**Os05g0101400 (Os05g0101400 protein), Oryza sativa [Q9FW34]**

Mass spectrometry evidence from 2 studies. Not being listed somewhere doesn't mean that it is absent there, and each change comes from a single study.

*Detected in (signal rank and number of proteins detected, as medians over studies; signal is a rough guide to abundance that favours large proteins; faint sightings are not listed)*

  seedling: rank 790 of 4200 (1 study)

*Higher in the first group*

  leaves of two-week-old hydroponically grown rice plants; 150 mM NaCl (12 h) vs untreated: 5x (n=3)

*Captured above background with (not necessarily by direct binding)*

  pull-downs from native extracts of 2-week-old rice seedlings; pull-down from GPX1-overexpressing line vs wild type: 7.9x (n=3)